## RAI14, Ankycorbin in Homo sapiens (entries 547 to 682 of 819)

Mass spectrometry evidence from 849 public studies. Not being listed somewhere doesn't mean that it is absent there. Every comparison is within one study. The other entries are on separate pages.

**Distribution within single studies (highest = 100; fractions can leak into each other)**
* SNU-182 cells 100, SNU-387 cells 29, PH5CH hepatocytes 18, HLF cells 18, down to PLC/PRF/5 cells 3
* SK-MEL-147 cells 100, LPS141 cells 92, NCI-H2030 cells 70, NCI-H1975 cells 51, down to A431 cells 9
* cancer-associated fibroblasts culture medium 100, lung cancer cell lines culture medium 59, pancreatic cancer cell lines culture medium 58, colorectal cancer cell lines culture medium 51
* HPAC cells 100, SW1990 cells 66, Panc 10.05 cells 47, AsPC-1 cells 9, down to PANC-1 cells 2
* SNU-182 cells 100, SNU-387 cells 29, PH5CH cells 18, HLF cells 17, down to PLC/PRF/5 cells 3
* pancreatic stellate cells 100, PANC-1 and stellate cell co-culture 15
* pancreatic stellate cells 100, PANC-1 and stellate cell co-culture 24
* SK-OV-3 cells 100, KURAMOCHI cells 94, IGROV1 cells 69, NIH:OVCAR-3 cells 64, down to A2780 cells 21
* fractions of neural stem cells: nucleus 100, whole 45, cytosol 37
* MDA-MB-231 cells mitochondria 100, MCF-12F cells mitochondria 4, T47D cells mitochondria 1

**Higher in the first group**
* 22Rv1 prostate cancer cells vs benign RWPE-1 cells, both in MEM [human 22Rv1 prostate cancer cells vs human RWPE-1 benign prostate epithelial cells]: 2.5x (n=3)
* bleomycin (60 ug/mL, 72 h) vs DMSO control [human A549 lung adenocarcinoma cells]: 1.6x (n=5)
* TGF-β1 (2 ng/ml, days 7-13) vs untreated, both at day 13 [primary human alveolar type 2 epithelial cells cultured in decellularized human lung slices (newly synthesized proteins)]: 3x (n=4)
* TGS1 knockdown vs control shRNA [human acute myeloid leukaemia cells]: 1.7x (n=3)
* triple-negative breast tumor vs matched adjacent non-tumor tissue [surgically resected breast tissue from patients with triple-negative breast cancer]: 1.7x (n=9)
* BT-549 triple-negative breast cancer cells vs non-tumorigenic MCF-10A cells [human BT-549 breast cancer cells vs human MCF-10A breast epithelial cells]: 2.4x (n=9)
* RS-35d (20 µM, 24 h) vs DMSO vehicle [human BxPC-3 pancreatic ductal adenocarcinoma cells]: 2.2x (n=3)
* doxycycline-induced EWSR1-FLI1 knockdown vs untreated [human CHLA-10 Ewing sarcoma cells with doxycycline-inducible EWSR1-FLI1 shRNA]: 1.8x (n=3)
* gefitinib-resistant HCC827/GR vs parental HCC827 [human HCC827 lung adenocarcinoma cells]: 1.9x (n=3)
* 40 µM berberine vs DMSO control [human HCT116 colon cancer cells]: 2x (n=3, technical repeats)
* GTPBP8 knockout vs wild type [mitochondria isolated from human HEK293 cells]: 3x (n=3)
* ATP5F1B knockout vs wild type [human HEK293 cells]: 1.6x (n=3)
* chronic heat stress 39 °C for 4 days vs 37 °C, wild type [human HEK293T cells]: 1.6x (n=3)
* chronic heat stress 39 °C for 4 days vs 37 °C, Hsp90α knockout [human HEK293T cells]: 1.8x (n=3)
* chronic heat stress 39 °C for 4 days vs 37 °C, Hsp90β knockout [human HEK293T cells]: 1.7x (n=3)
* replicative senescent vs proliferative [NP-40-soluble fraction of human IMR90 lung fibroblasts]: 1.5x (n=4)
* 9 days of differentiation vs undifferentiated iPSCs [human iPSC-derived NGN2-induced glial-free excitatory neurons (igNeurons) differentiated from iPSCs]: 4.3x (n=3)
* day 60 vs day 5 of maturation, wild type [human iPSC-derived cardiomyocytes]: 2.8x (n=3)
* day 60 vs day 5 of maturation, cTnC D65A mutant [human iPSC-derived cardiomyocytes]: 3x (n=3)
* iPSC-derived endothelial cells (day 21) vs undifferentiated iPSCs [human iPSC-derived endothelial cells vs human induced pluripotent stem cells]: 2.2x (n=3)
* day 17 of differentiation vs day 0 [human induced pluripotent stem cells differentiated into keratinocytes in culture]: 2.4x (n=5)
* day 7 of neuronal differentiation vs undifferentiated iPSCs [human KOLF2.1J iPSCs differentiated into neurons in culture]: 2.2x (n=5)
* day 10 of neuronal differentiation vs undifferentiated iPSCs [human KOLF2.1J iPSCs differentiated into neurons in culture]: 2.9x (n=5)
* day 14 of neuronal differentiation vs undifferentiated iPSCs [human KOLF2.1J iPSCs differentiated into neurons in culture]: 2.9x (n=5)
* day 21 of neuronal differentiation vs undifferentiated iPSCs [human KOLF2.1J iPSCs differentiated into neurons in culture]: 2.5x (n=5)
* day 28 of neuronal differentiation vs undifferentiated iPSCs [human KOLF2.1J iPSCs differentiated into neurons in culture]: 1.9x (n=5)
* day 5 vs day 0 of doxycycline-induced NGN3 differentiation [human NGN3-inducible iPSC-derived neurons (NGN3m line) differentiated in culture]: 1.9x (n=3)
* day 5 vs day 3 of doxycycline-induced NGN3 differentiation [human NGN3-inducible iPSC-derived neurons (NGN3m line) differentiated in culture]: 1.5x (n=3)
* chronic BRAF-inhibitor resistant vs parental, both DMSO-treated [human K029A melanoma cells]: 1.6x (n=3)
* LNCaP prostate cancer cells vs benign RWPE-1 cells, both in MEM [human LNCaP prostate cancer cells vs human RWPE-1 benign prostate epithelial cells]: 2.2x (n=3)
* day 15 of differentiation vs day 0, wild type [human LUHMES cells differentiated towards neurons in culture]: 1.6x (n=3)
* TGF-β1 (10 days) vs untreated [human MCF10A cells]: 2.8x (n=2)
* palbociclib (7 days) vs DMSO, in serum-containing medium [human MDA-MB-231 breast cancer cells]: 1.8x (n=2)
* palbociclib (7 days) vs DMSO, serum-free medium for the last 24 h [human MDA-MB-231 breast cancer cells]: 2x (n=3)
* palbociclib (7 days) vs DMSO [serum-free culture medium of human MDA-MB-231 breast cancer cells]: 1.8x (n=3)
* ALKAL2 (24 h) vs untreated [human NB1 neuroblastoma cells]: 1.4x (n=2)
* TGF-beta (24 h) vs unstimulated [human NCI-H1975 lung carcinoma cells]: quantified only in H1975 TGF-beta (n=3)
* day 21 neural stem cells vs day 0 iPSCs [3D neural stem cell spheroids derived from human SBAD2 iPSCs by neural induction vs human SBAD2 induced pluripotent stem cells]: 1.7x (n=5)
* DOT1L inhibitor plus EZH2 inhibitor vs DMSO [human OCI-Ly18 diffuse large B cell lymphoma cells]: 1.5x (n=4)
* PC3 prostate cancer cells vs benign RWPE-1 cells, both in MEM [human PC3 prostate cancer cells vs human RWPE-1 benign prostate epithelial cells]: 4.1x (n=3)
* doxycycline-induced EWSR1-FLI1 knockdown vs untreated [human RD-ES Ewing sarcoma cells with doxycycline-inducible EWSR1-FLI1 shRNA]: 1.6x (n=3)
* FT671 vs DMSO, undifferentiated [human SH-SY5Y neuroblastoma cells]: 2x (n=3)
* differentiation for 10 days vs undifferentiated, wild type [human SH-SY5Y neuroblastoma cells]: 2.4x (n=3)
* 2 days after wounding vs 1 day after wounding [full-thickness skin biopsies from leg wounds of healthy older adults]: 1.7x (n=14)
* 7 days after wounding vs 1 day after wounding [full-thickness skin biopsies from leg wounds of healthy older adults]: 1.5x (n=14)
* EZH2 inhibitor vs DMSO [human SU-DHL-6 diffuse large B cell lymphoma cells]: 2x (n=4)
* DOT1L inhibitor plus EZH2 inhibitor vs DMSO [human SU-DHL-6 diffuse large B cell lymphoma cells]: 2.1x (n=4)
* aging vs control [human WI-38 fibroblast cells]: 2x

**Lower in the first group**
* long-term zinc treatment vs untreated [human 22Rv1 prostate cancer cells]: 2x (n=3)
* dBET6-resistant vs parental [human A1847 ovarian cancer cells]: 2x (n=4)
* thalidomide-degrader-resistant vs parental [human A1847 ovarian cancer cells]: 2.1x (n=4)
* adipogenic differentiation (14 days) vs undifferentiated [human bone marrow-derived mesenchymal stromal cells expanded in culture]: 1.8x (n=5)
* day 120 vs day 0 of differentiation [human cerebral organoids derived from stem cells]: 1.4x (n=4)
* conversion into adipocyte-like cells vs non-converted fibroblasts [normal human dermal fibroblasts cultured in vitro]: 1.5x (n=6)
* 90 days of differentiation vs undifferentiated stem cells [human neocortex-derived neuroepithelial stem cell cultures]: 2x (n=3)
* 120 days of differentiation vs undifferentiated stem cells [human neocortex-derived neuroepithelial stem cell cultures]: 7.8x (n=2)
* rosiglitazone vs solvent control [adipocytes differentiated in culture from stromal vascular fraction cells of human subcutaneous adipose tissue]: 2.8x (n=7)
* STIL vs FOXJ1-negative epithelium [laser-microdissected epithelial cells from human fallopian tube lesions and high-grade serous carcinoma]: 1.5x (n=8)
* invasive carcinoma vs FOXJ1-negative epithelium [laser-microdissected epithelial cells from human fallopian tube lesions and high-grade serous carcinoma]: 1.6x (n=6)
* CSC-enriched spheroids in serum-free 3D culture vs adherent parental cells in serum-containing medium [human HCT116 colorectal cancer cells]: 2.4x (n=3)
* LYSET knockout vs wild type [lysosomes purified from human HEK293T cells]: 2.5x (n=3)
* HCMV infection (72 h) vs mock, in wild-type cells [human HFF-1 foreskin fibroblasts]: 1.6x (n=4)
* RSL3 vs vehicle (DMSO) [human HT-1080 fibrosarcoma cells]: 1.3x (n=3)
* day 1 vs day 0 of neuronal differentiation [H9 human embryonic stem cells differentiating into induced neurons by NGN2 induction]: 1.7x (n=2)
* day 8 vs day 0 of neuronal differentiation [H9 human embryonic stem cells differentiating into induced neurons by NGN2 induction]: 1.3x (n=2)
* day 40 neurons vs undifferentiated iPSCs [human iPSC-derived NGN2-induced glial-free excitatory neurons (igNeurons) differentiated from iPSCs]: 1.8x (n=3)
* iPSC 201B7 vs parental dermal fibroblasts [human induced pluripotent stem cells 201B7 vs human dermal fibroblasts HDF1388 in culture]: quantified only in Fibroblasts (n=3)
* aneurysm tissue without thrombus vs control aorta [infrarenal abdominal aorta tissue from human adults]: 4.7x (n=5)
* passage 0 vs day 17 of differentiation [human induced pluripotent stem cells differentiated into keratinocytes in culture]: 1.6x (n=5)
* day 4 of differentiation vs day 0 iPSCs [human Ff-I01 iPSCs differentiated into hepatocyte-like cells in 2D culture]: 1.6x (n=2)
* day 7 of differentiation vs day 0 iPSCs [human Ff-I01 iPSCs differentiated into hepatocyte-like cells in 2D culture]: 1.5x (n=3)
* day 9 of differentiation vs day 0 iPSCs [human Ff-I01 iPSCs differentiated into hepatocyte-like cells in 2D culture]: 1.8x (n=3)
* day 11 of differentiation vs day 0 iPSCs [human Ff-I01 iPSCs differentiated into hepatocyte-like cells in 2D culture]: 2.2x (n=3)
* day 13 of differentiation vs day 0 iPSCs [human Ff-I01 iPSCs differentiated into hepatocyte-like cells in 2D culture]: 1.8x (n=3)
* differentiation day 3 (72 h) vs proliferating myoblasts (day -1) [immortalized human KM155C25 skeletal muscle satellite cells]: 1.5x (n=3)
* differentiation day 4 (96 h) vs proliferating myoblasts (day -1) [immortalized human KM155C25 skeletal muscle satellite cells]: 1.6x (n=3)
* hepatocellular carcinoma tumor vs adjacent non-tumor tissue [liver tissue from patients with hepatocellular carcinoma]: 4.5x (n=124)
* hepatocellular carcinoma vs intrahepatic cholangiocarcinoma on normal liver [fresh-frozen tumour tissue from patients with liver or bile duct cancers]: 2.1x (n=6)
* MALAT1 knockdown vs negative control [human LM3 hepatocellular carcinoma cells]: 1.5x (n=3)
* 10 nM R1881 vs ethanol vehicle [human LNCaP cells grown in charcoal-stripped serum medium]: 1.7x (n=3)
* co-culture with neural progenitor cells vs spheroids alone [human MCF-7 breast cancer cells FACS-sorted from 3D spheroids]: 1.3x (n=4)
* formalin-fixed paraffin-embedded vs fresh frozen preservation [WHO grade I meningioma tumour tissue from patients]: 1.8x (n=8)
* day 10 vs day 1 of differentiation, without IGF1 [primary human myotubes differentiated in culture from skeletal muscle myoblasts in serum-free medium]: 1.6x (n=4)
* ALKAL2 with lorlatinib vs ALKAL2 alone, 24 h [human NB1 neuroblastoma cells]: 1.4x (n=2)
* rosiglitazone vs DMSO (8 days) [in vitro differentiated human SGBS adipocytes]: 1.5x (n=3)
* 10 µM TBBPS vs DMSO (8 days) [in vitro differentiated human SGBS adipocytes]: 1.5x (n=4)
* PIK3R2 siRNA vs nonspecific siRNA [human SKOV3 ovarian cancer cells]: 1.8x (n=3)
* etoposide-resistant WERI-ETOR vs parental WERI-RB1 [human WERI-RB1 retinoblastoma cells]: quantified only in WERI-RB1 (n=5)

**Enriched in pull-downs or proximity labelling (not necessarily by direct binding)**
* CAR-BirA BioID vs control construct [streptavidin pull-downs from human 16HBE bronchial epithelial cells]: 120x (n=4)
* FLAG-SPSB1 pull-down vs empty vector pull-down [anti-FLAG pull-downs from human 293FT cells]: quantified only in SPSB1 bait (n=4)
* mycBirA*-Rab11a vs mycBirA* alone [streptavidin pull-downs from human A2780 ovarian cancer cells expressing mycBirA*]: 11x (n=4)
* mycBirA*-Rab25 vs mycBirA* alone [streptavidin pull-downs from human A2780 ovarian cancer cells expressing mycBirA*]: 2.2x (n=4)
* HA-SARS-CoV ORF9b pull-down vs control pull-down [anti-HA pull-downs from human A549 cells expressing HA-tagged viral proteins]: 5.7x (n=4)
* CD9-TurboID vs cytosolic TurboID, 30 min biotin [streptavidin pull-downs of biotinylated proteins from CD9-knockout human A549 lung epithelial cells]: 13x (n=3)
* CD9-TurboID vs cytosolic TurboID, 60 min biotin [streptavidin pull-downs of biotinylated proteins from CD9-knockout human A549 lung epithelial cells]: 5.4x (n=3)
* CD9-TurboID vs cytosolic TurboID, 240 min biotin [streptavidin pull-downs of biotinylated proteins from CD9-knockout human A549 lung epithelial cells]: 24x (n=3)
* APEX-KCNK3 pull-down vs YFP or empty-vector control [streptavidin pull-downs of biotinylated proteins from human cells expressing APEX constructs]: quantified only in APEX-KCNK3 (n=3)
* Sid bait pull-down vs resin without bait, untreated cells [Sid-bait resin pull-downs from human cultured cells]: 4.5x (n=3)
* PLK1-3HA pull-down vs control pull-down [anti-HA pull-downs from human cultured cells arrested in mitosis with nocodazole and treated with BI-2536]: 7.2x (n=6)
* GFP-METTL9 pull-down vs GFP alone [GFP-Trap pull-downs from human HEK-293 T-REx Flp-In cells]: quantified only in GFP-METTL9 (n=3)
* AXL-BirA-HA pull-down vs BirA-HA alone, both not stimulated [BioID streptavidin pull-downs from human HEK293 cells]: quantified only in AXL bait (n=3)
* AXL-BirA-HA pull-down vs BirA-HA alone, both stimulated with GAS6 [BioID streptavidin pull-downs from human HEK293 cells]: quantified only in AXL bait GAS6 (n=3)
* EPHB6-BirA*-FLAG pull-down vs YFP-BirA*-FLAG control [streptavidin pull-downs from human Flp-In T-REx HEK293 cells expressing BirA* fusion proteins, treated with tetracycline and biotin]: 12x (n=3)
* APEX2-CFTR WT pull-down vs non-transfected cells [streptavidin pull-downs of biotinylated proteins from human HEK293 cells]: quantified only in APEX2-CFTR WT (n=3)
* LYN-miniTurbo pull-down vs GFP-miniTurbo, both DMSO [streptavidin pull-downs of miniTurbo proximity labelling in human Flp-In T-REx 293 cells]: 8.4x (n=3)
* MAGOH-Δ37 pull-down vs anti-FLAG control [anti-FLAG pull-downs from human HEK-293 cells]: 2.7x (n=3)
* anti-CCT3 IP vs mock IgG IP, nuclear fraction [pull-downs from the nuclear fraction of DSP-crosslinked human HEK293-F cells]: 4.5x (n=4)
* BirA*-LSD1 pull-down vs BirA*-NLS [streptavidin pull-downs from human HEK293T cells transiently expressing BirA* fusion proteins]: 52x (n=3)
* HDAC1-BirA* pull-down vs BirA*-NLS [streptavidin pull-downs from human HEK293T cells transiently expressing BirA* fusion proteins]: 19x (n=3)
* BirA*-CoREST1 pull-down vs BirA*-NLS [streptavidin pull-downs from human HEK293T cells transiently expressing BirA* fusion proteins]: 6.9x (n=3)
* BirA*-PHF21A pull-down vs BirA*-NLS [streptavidin pull-downs from human HEK293T cells transiently expressing BirA* fusion proteins]: 19x (n=3)
* EPHA2-BirA*-FLAG BioID vs YFP-BirA*-FLAG control [streptavidin pull-downs from human HEK293 T-REx cells expressing BirA*-FLAG fusions, induced with tetracycline and treated with biotin]: 12x (n=3)
* BirA-alpha-catenin pull-down vs BirA empty vector [streptavidin pull-downs from human HLF hepatocellular carcinoma cells expressing doxycycline-induced BirA-tagged proteins]: 2.5x (n=3)
* anti-AAK1 IP from wild-type vs AAK1 knockout cells [anti-AAK1 immunoprecipitates from human hTERT RPE1 cells]: 7.5x (n=4)
* AXL-BirA-HA pull-down vs BirA-HA alone, both not stimulated [BioID streptavidin pull-downs from human LN229 glioblastoma cells]: quantified only in AXL bait (n=3)
* AXL-BirA-HA pull-down vs BirA-HA alone, both stimulated with GAS6 [BioID streptavidin pull-downs from human LN229 glioblastoma cells]: 32x (n=3)
* MCAM-BirA*-HA pull-down vs Lyn11-BirA*-HA pull-down [BioID streptavidin pull-downs from human melanoma cells]: 2.2x (n=3)
* TYK2-TurboID vs TurboID-GFP-NES, both with IFN-α2 for 20 min [streptavidin pull-downs of biotinylated proteins from human MRC-5/hTERT lung fibroblasts expressing TurboID fusions]: 2.3x (n=3)
* TYK2-TurboID vs TurboID-GFP-NES, both with IFN-α2 for 120 min [streptavidin pull-downs of biotinylated proteins from human MRC-5/hTERT lung fibroblasts expressing TurboID fusions]: 2.3x (n=3)
* MFN2 pull-down vs IgG control pull-down, in wild-type cells [anti-MFN2 immunoprecipitations from human MShef11 embryonic stem cells vs anti-IgG control immunoprecipitations from human MShef11 embryonic stem cells]: 4.8x (n=3)
* surface-biotinylated capture vs control capture, hypoxia [streptavidin pull-downs from human U87MG glioma cells]: quantified only in Surface hypoxia (n=3)

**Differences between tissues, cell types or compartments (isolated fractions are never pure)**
* embryonal carcinoma cells vs foreskin fibroblasts [Homo sapiens]: quantified only in Fibroblasts (n=3)
* late vs early endosomes, infected without amphotericin B [Homo sapiens A549 cells]: 2.8x lower (n=3)
* density fraction 4 (endo-lysosomal-enriched EVs) vs fraction 1 (plasma membrane-enriched EVs) [extracellular vesicles isolated by density gradient from postmortem brain tissue of individuals with Alzheimer's disease]: 2.6x lower (n=8)
* CAF secretome vs colorectal cancer cell secretome [Homo sapiens culture medium]: 1.6x higher (n=9)
* cancer-associated fibroblasts vs cancer cell lines [Homo sapiens]: 4.5x higher (n=3)